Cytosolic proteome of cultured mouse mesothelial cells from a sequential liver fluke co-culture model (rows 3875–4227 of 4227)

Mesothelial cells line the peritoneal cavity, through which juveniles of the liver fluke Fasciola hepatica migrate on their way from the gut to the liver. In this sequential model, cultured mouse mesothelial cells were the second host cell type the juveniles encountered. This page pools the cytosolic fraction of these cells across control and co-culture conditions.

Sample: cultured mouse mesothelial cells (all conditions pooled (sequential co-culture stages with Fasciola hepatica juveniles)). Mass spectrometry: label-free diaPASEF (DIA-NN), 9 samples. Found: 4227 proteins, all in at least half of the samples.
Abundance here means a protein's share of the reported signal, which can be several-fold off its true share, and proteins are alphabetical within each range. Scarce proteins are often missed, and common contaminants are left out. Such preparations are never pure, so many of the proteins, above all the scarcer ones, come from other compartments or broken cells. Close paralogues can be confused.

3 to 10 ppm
symbol	name
Abcc4	ATP-binding cassette sub-family C member 4
Abi2	Abl interactor 2
Acad10	Acyl-CoA dehydrogenase family member 10
Acadsb	Short/branched chain specific acyl-CoA dehydrogenase, mitochondrial
Acbd5	Acyl-CoA-binding domain-containing protein 5
Actg1	Actin, cytoplasmic 2
Aff4	AF4/FMR2 family member 4
Agap1	Arf-GAP with GTPase, ANK repeat and PH domain-containing protein 1
Akap10	A-kinase anchor protein 10, mitochondrial
Alkbh3	Alpha-ketoglutarate-dependent dioxygenase alkB homolog 3
Amotl2	Angiomotin-like protein 2
Ankib1	Ankyrin repeat and IBR domain-containing protein 1
Ano6	Anoctamin-6
Apbb2	Amyloid beta precursor protein binding family B member 2
Aplp2	Amyloid beta precursor like protein 2
App	Amyloid-beta precursor protein
Arf1	ADP-ribosylation factor 1
Arhgap10	Rho GTPase-activating protein 10
Arhgap22	Rho GTPase-activating protein 22
Arhgap35	Rho GTPase-activating protein 35
Arl15	ADP-ribosylation factor-like protein 15
Armc5	Armadillo repeat-containing protein 5
Asb6	Ankyrin repeat and SOCS box protein 6
Asph	Aspartyl/asparaginyl beta-hydroxylase
Atad1	Outer mitochondrial transmembrane helix translocase
Ate1	Arginyl-tRNA--protein transferase 1
Atf2	Cyclic AMP-dependent transcription factor ATF-2
Atf7	Cyclic AMP-dependent transcription factor ATF-7
Atg2a	Autophagy-related protein 2 homolog A
Atg4c	Cysteine protease ATG4C
Bacc1	BPTF-associated chromatin complex component 1
Bag4	BAG family molecular chaperone regulator 4
Bbx	HMG box transcription factor BBX
Bcl9	B-cell CLL/lymphoma 9 protein
Bco2	Carotenoid-cleaving dioxygenase, mitochondrial
Bphl	Serine hydrolase BPHL
Bpnt2	Golgi-resident adenosine 3',5'-bisphosphate 3'-phosphatase
Brd8	Bromodomain-containing protein 8
Btbd1	BTB/POZ domain-containing protein 1
Caap1	Caspase activity and apoptosis inhibitor 1
Cbll1	E3 ubiquitin-protein ligase Hakai
Ccnd3	G1/S-specific cyclin-D3
Ccnl1	Cyclin-L1
Ccny	Cyclin-Y
Cdk12	Cyclin-dependent kinase 12
Cdkn1a	Cyclin-dependent kinase inhibitor 1
Cdkn2b	Cyclin-dependent kinase 4 inhibitor B
Cenpv	Centromere protein V
Cep170b	Centrosomal protein of 170 kDa protein B
Champ1	Chromosome alignment-maintaining phosphoprotein 1
Chchd5	Coiled-coil-helix-coiled-coil-helix domain-containing protein 5
Chd8	Chromodomain-helicase-DNA-binding protein 8
Chmp6	Charged multivesicular body protein 6
Cinp	Cyclin-dependent kinase 2-interacting protein
Col12a1	Collagen alpha-1(XII) chain
Cpd	Carboxypeptidase D
Cpne8	Copine-8
Csnk1g1/Csnk1g3	Casein kinase I isoform gamma-1
Dars2	Aspartate--tRNA ligase, mitochondrial
Dbf4	Protein DBF4 homolog A
Dcakd	Dephospho-CoA kinase domain-containing protein
Ddr2	Discoidin domain-containing receptor 2
Ddx31	ATP-dependent DNA helicase DDX31
Ddx50	ATP-dependent RNA helicase DDX50
Ddx51	ATP-dependent RNA helicase DDX51
Decr2	Peroxisomal 2,4-dienoyl-CoA reductase [(3E)-enoyl-CoA-producing]
Dennd11	DENN domain-containing protein 11
Dennd2b	DENN domain-containing protein 2B
Dennd4a	DENN domain containing 4A
Dgcr8	Microprocessor complex subunit DGCR8
Dhx34	Probable ATP-dependent RNA helicase DHX34
Dhx40	Probable ATP-dependent RNA helicase DHX40
Dip2c	Dip2c protein
Dkk3	Dickkopf-related protein 3
Dop1b	Protein DOP1B
Dpf2	Zinc finger protein ubi-d4
Dus1l	tRNA-dihydrouridine(16/17) synthase [NAD(P)(+)]-like
Dvl1	Segment polarity protein dishevelled homolog DVL-1
Ehd2	EH domain-containing protein 2
Eloa	Elongin-A
Emsy	BRCA2-interacting transcriptional repressor EMSY
Endog	Endonuclease G, mitochondrial
Eno2	Gamma-enolase
Epb41l5	Band 4.1-like protein 5
Epg5	Ectopic P granules protein 5 homolog
Ercc3	General transcription and DNA repair factor IIH helicase/translocase subunit XPB
Espl1	Separin
Ess2	Splicing factor ESS-2 homolog
Exoc6	Exocyst complex component 6
Exoc6b	Exocyst complex component 6B
Fam118a	Protein FAM118A
Fam120c	Constitutive coactivator of PPAR-gamma-like protein 2
Fam3c	Protein FAM3C
Fbxo28	F-box only protein 28
Fbxw8	F-box/WD repeat-containing protein 8
Fez2	Fasciculation and elongation protein zeta-2
Fgd3	FYVE, RhoGEF and PH domain-containing protein 3
Fhip1b	FHF complex subunit HOOK-interacting protein 1B
Fis1	Mitochondrial fission 1 protein
Fnbp4	Formin-binding protein 4
Foxk2	Forkhead box protein K2
Frmd4a	FERM domain-containing protein 4A
Gfm2	Ribosome-releasing factor 2, mitochondrial
Ggnbp2	Gametogenetin-binding protein 2
Glrx5	Glutaredoxin-related protein 5, mitochondrial
Gna13	Guanine nucleotide-binding protein subunit alpha-13
Gnai1	Guanine nucleotide-binding protein G(i) subunit alpha-1
Gng10	Guanine nucleotide-binding protein G(I)/G(S)/G(O) subunit gamma-10
Gorasp1	Golgi reassembly-stacking protein 1
Gprc5a	Retinoic acid-induced protein 3
Gstz1	Maleylacetoacetate isomerase
H1-4	Histone H1.4
Hdac3	Histone deacetylase 3
Hmgn2	Non-histone chromosomal protein HMG-17
Hps5	BLOC-2 complex member HPS5
Hus1	Checkpoint protein HUS1
Hycc1	Hyccin
Ifrd1	Interferon-related developmental regulator 1
Ift140	Intraflagellar transport protein 140 homolog
Ift20	Intraflagellar transport protein 20 homolog
Ift46	Intraflagellar transport protein 46 homolog
Igf2r	Cation-independent mannose-6-phosphate receptor
Ints4	Integrator complex subunit 4
Ints6	Integrator complex subunit 6
Itpka	Inositol-trisphosphate 3-kinase A
Itprid2	Protein ITPRID2
Itsn1	Intersectin-1
Kank1	KN motif and ankyrin repeat domains 1
Kctd17	Potassium channel tetramerisation domain containing 17
Kctd3	BTB/POZ domain-containing protein KCTD3
Kdm4a	Lysine-specific demethylase 4A
Kif14	Kinesin-like protein KIF14
Kif22	Kinesin-like protein KIF22
Kif3b	Kinesin-like protein KIF3B
Kif3c	Kinesin-like protein KIF3C
Kif4	Chromosome-associated kinesin KIF4
Klc4	Kinesin light chain 4
Klhdc10	Kelch domain-containing protein 10
Klhdc2	Kelch domain-containing protein 2
Lamtor1	Ragulator complex protein LAMTOR1
Lancl2	LanC-like protein 2
Leng8	Leukocyte receptor cluster member 8 homolog
Lpin2	Phosphatidate phosphatase LPIN2
Lrrc20	Leucine-rich repeat-containing protein 20
Lss	Lanosterol synthase
Map4k3	Mitogen-activated protein kinase kinase kinase kinase 3
Mapkap1	Target of rapamycin complex 2 subunit MAPKAP1
Mau2	MAU2 chromatid cohesion factor homolog
Mcc	Mutated in colorectal cancers
Mdc1	Mediator of DNA damage checkpoint protein 1
Mea1	Male-enhanced antigen 1
Meaf6	Chromatin modification-related protein MEAF6
Med14	Mediator of RNA polymerase II transcription subunit 14
Mef2a	Myocyte-specific enhancer factor 2A
Micall2	MICAL-like protein 2
Mnd1	Meiotic nuclear division protein 1 homolog
Mocs3	Adenylyltransferase and sulfurtransferase MOCS3
Morc2a	ATPase MORC2A
Mrps22	Small ribosomal subunit protein mS22
Msh3	DNA mismatch repair protein Msh3
Mthfd2	Bifunctional methylenetetrahydrofolate dehydrogenase/cyclohydrolase, mitochondrial
Mtmr6	Phosphatidylinositol-3,5-bisphosphate 3-phosphatase MTMR6
Mvb12b	Multivesicular body subunit 12B
Naprt	Nicotinate phosphoribosyltransferase
Ncoa1	Nuclear receptor coactivator 1
Ncoa6	Nuclear receptor coactivator 6
Nde1	Nuclear distribution protein nudE homolog 1
Nfib	Nuclear factor 1 B-type
Nkiras1	NF-kappa-B inhibitor-interacting Ras-like protein 1
Noc4l	Nucleolar complex protein 4 homolog
Notch2	Neurogenic locus notch homolog protein 2
Nprl3	GATOR1 complex protein NPRL3
Nrp2	Neuropilin-2
Nsmaf	Protein FAN
Oat	Ornithine aminotransferase, mitochondrial
Optn	Optineurin
Oxr1	Oxidation resistance protein 1
P3h4	Endoplasmic reticulum protein SC65
Pacs2	Phosphofurin acidic cluster sorting protein 2
Pank2	Pantothenate kinase 2, mitochondrial
Pank3	Pantothenate kinase 3
Papolg	Poly(A) polymerase gamma
Pcolce	Procollagen C-endopeptidase enhancer 1
Pdk3	[Pyruvate dehydrogenase (acetyl-transferring)] kinase isozyme 3, mitochondrial
Phf23	PHD finger protein 23
Phf3	PHD finger protein 3
Phykpl	5-phosphohydroxy-L-lysine phospho-lyase
Pik3ca	Phosphatidylinositol 4,5-bisphosphate 3-kinase catalytic subunit alpha isoform
Pkn3	Serine/threonine-protein kinase N3
Plekha5	Pleckstrin homology domain containing, family A member 5
Plekhg3	Pleckstrin homology domain-containing family G member 3
Pnpla2	Patatin-like phospholipase domain-containing protein 2
Pop5	Ribonuclease P/MRP protein subunit POP5
Ppp1r12c	Protein phosphatase 1 regulatory subunit 12C
Ppp2r5a	Serine/threonine-protein phosphatase 2A 56 kDa regulatory subunit alpha isoform
Prex2	Phosphatidylinositol 3,4,5-trisphosphate-dependent Rac exchanger 2 protein
Prkd2	Serine/threonine-protein kinase D2
Prkd3	Serine/threonine-protein kinase D3
Ptgr3	Prostaglandin reductase-3
Ptpn21	Tyrosine-protein phosphatase non-receptor type 21
Pus3	tRNA pseudouridine(38/39) synthase
Pus7l	Pseudouridylate synthase PUS7L
Pxdn	Peroxidasin homolog
Q5EBG8	Uncharacterized protein C1orf50 homolog
Q9D7E4	UPF0449 protein C19orf25 homolog
Rab12	Ras-related protein Rab-12
Rab31	Ras-related protein Rab-31
Rad21	Double-strand-break repair protein rad21 homolog
Rad54l2	Helicase ARIP4
Rad9a	Cell cycle checkpoint control protein RAD9A
Ralgapa1	Ral GTPase-activating protein subunit alpha-1
Ralgapa2	Ral GTPase-activating protein subunit alpha-2
Rap2c	Ras-related protein Rap-2c
Rbpj	Recombining binding protein suppressor of hairless
Rcor3/Rcor1	REST corepressor 3
Recql	ATP-dependent DNA helicase Q1
Rer1	Protein RER1
Rgp1	RAB6A-GEF complex partner protein 2
Ric1	Guanine nucleotide exchange factor subunit RIC1
Ripk2	Receptor-interacting serine/threonine-protein kinase 2
Rmc1	Regulator of MON1-CCZ1 complex
Rpp14	Ribonuclease P protein subunit p14
Rybp	RING1 and YY1-binding protein
Sbf2	Myotubularin-related protein 13
Scaf4	SR-related and CTD-associated factor 4
Scamp2	Secretory carrier-associated membrane protein 2
Scamp3	Secretory carrier-associated membrane protein 3
Scyl3	Protein-associating with the carboxyl-terminal domain of ezrin
Sdcbp	Syntenin-1
Secisbp2l	Selenocysteine insertion sequence-binding protein 2-like
Selenof	Selenoprotein F
Septin4	Septin-4
Septin6	Septin-6
Setd1a	Histone-lysine N-methyltransferase SETD1A
Sin3b	Paired amphipathic helix protein Sin3b
Sirt2	NAD-dependent protein deacetylase sirtuin-2
Slc12a7	Solute carrier family 12 member 7
Slc25a12	Electrogenic aspartate/glutamate antiporter SLC25A12, mitochondrial
Smad5	Mothers against decapentaplegic homolog 5
Smarca2	SWI/SNF-related matrix-associated actin-dependent regulator of chromatin subfamily A member 2
Smg1	Serine/threonine-protein kinase SMG1
Smpd1	Sphingomyelin phosphodiesterase
Spata13	Spermatogenesis-associated protein 13
Stard4	StAR-related lipid transfer protein 4
Ston1	Stonin-1
Stx4	Syntaxin-4
Stx6	Syntaxin-6
Stx7	Syntaxin-7
Sumf1	Formylglycine-generating enzyme
Suz12	Polycomb protein Suz12
Svbp	Small vasohibin-binding protein
Taf5l	TAF5-like RNA polymerase II p300/CBP-associated factor-associated factor 65 kDa subunit 5L
Tango6	Transport and Golgi organization protein 6 homolog
Taok2	Serine/threonine-protein kinase TAO2
Tbc1d22b	TBC1 domain family, member 22B
Tcf12	Transcription factor 12
Tent4b	Terminal nucleotidyltransferase 4B
Terf2	Telomeric repeat-binding factor 2
Tfb1m	Dimethyladenosine transferase 1, mitochondrial
Tgfbrap1	Transforming growth factor-beta receptor-associated protein 1
Timm8b	Mitochondrial import inner membrane translocase subunit Tim8 B
Tjap1	Tight junction-associated protein 1
Tmed1	Transmembrane emp24 domain-containing protein 1
Tmed2	Transmembrane emp24 domain-containing protein 2
Tmed8	Protein TMED8
Tmem167a	Protein kish-A
Tnrc6a	Trinucleotide repeat-containing gene 6A protein
Tns2	Tensin-2
Tor1a	Torsin-1A
Trappc10	Trafficking protein particle complex subunit 10
Trappc2b	Trafficking protein particle complex 2B
Trim26	Tripartite motif-containing protein 26
Trim27	Zinc finger protein RFP
Trim56	E3 ubiquitin-protein ligase TRIM56
Trio	Triple functional domain protein
Trrap	Transformation/transcription domain-associated protein
Tsc1	Hamartin
Tsen2	tRNA-splicing endonuclease subunit Sen2
Tsfm	Elongation factor Ts, mitochondrial
Tspan7	Tetraspanin-7
Uaca	Uveal autoantigen with coiled-coil domains and ankyrin repeats
Ulk1	Serine/threonine-protein kinase ULK1
Unk	RING finger protein unkempt homolog
Urb1	Nucleolar pre-ribosomal-associated protein 1
Usp38	Ubiquitin carboxyl-terminal hydrolase 38
Usp45	Ubiquitin carboxyl-terminal hydrolase 45
Usp46	Ubiquitin carboxyl-terminal hydrolase 46
Usp9y	Ubiquitin carboxyl-terminal hydrolase 9Y
Vps37c	Vacuolar protein sorting-associated protein 37C
Vps41	Vacuolar protein sorting-associated protein 41 homolog
Yju2	Splicing factor YJU2
Ythdc2	3'-5' RNA helicase YTHDC2
Yy1	Transcriptional repressor protein YY1
Zeb2	Zinc finger E-box-binding homeobox 2
Zfp326	DBIRD complex subunit ZNF326
Znf106	Zinc finger protein 106
Znf598	E3 ubiquitin-protein ligase ZNF598

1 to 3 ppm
gene_name	name
Aasdh	Beta-alanine-activating enzyme
Acsl1	Long-chain-fatty-acid--CoA ligase 1
Als2	Alsin
Ap5m1	AP-5 complex subunit mu-1
Arfrp1	ADP-ribosylation factor-related protein 1
Atm	Serine-protein kinase ATM
Aurkb	Aurora kinase B
Ccdc47	PAT complex subunit CCDC47
Cd276	CD276 antigen
Cpeb4	Cytoplasmic polyadenylation element-binding protein 4
Dtl	Denticleless protein homolog
Dtna	Dystrobrevin alpha
Endod1	Endonuclease domain-containing 1 protein
Ercc2	General transcription and DNA repair factor IIH helicase subunit XPD
Fbh1	F-box DNA helicase 1
Gid4	Glucose-induced degradation protein 4 homolog
Gxylt1	Glucoside xylosyltransferase 1
Heatr6	HEAT repeat-containing protein 6
Ift80	Intraflagellar transport protein 80 homolog
Isoc2a	Isochorismatase domain-containing protein 2A
Kdm1b	Lysine-specific histone demethylase 1B
Klhl12	Kelch-like protein 12
Klhl20	Kelch-like protein 20
Klhl5	Kelch-like 5
Krit1	Krev interaction trapped protein 1
Lipe	Hormone-sensitive lipase
Med12	Mediator of RNA polymerase II transcription subunit 12
Med16	Mediator of RNA polymerase II transcription subunit 16
Ncoa2	Nuclear receptor coactivator 2
Nf1	Neurofibromin
Nptxr	Neuronal pentraxin receptor
Nup188	Nucleoporin NUP188
Osbpl10	Oxysterol-binding protein-related protein 10
Osbpl7	Oxysterol-binding protein
P3h3	Prolyl 3-hydroxylase 3
Plxna2	Plexin-A2
Ppm1e	Protein phosphatase 1E
Prpf18	Pre-mRNA-splicing factor 18
Rab40c	Ras-related protein Rab-40C
Rbl1	Retinoblastoma-like protein 1
Recql4	ATP-dependent DNA helicase Q4
Shq1	Protein SHQ1 homolog
Sik2	Serine/threonine-protein kinase SIK2
Slc30a1	Proton-coupled zinc antiporter SLC30A1
Smg6	Telomerase-binding protein EST1A
Sp2	Transcription factor Sp2
Stx16	Syntaxin-16
Syde1	Rho GTPase-activating protein SYDE1
Tnk2	Activated CDC42 kinase 1
Tor2a	Torsin-2A
Ttpal	Alpha-tocopherol transfer protein-like
Txnip	Thioredoxin-interacting protein
Unc119	Protein unc-119 homolog A
Usp35	ubiquitinyl hydrolase 1
Wdr7	WD repeat-containing protein 7
Wrap73	WD repeat-containing protein WRAP73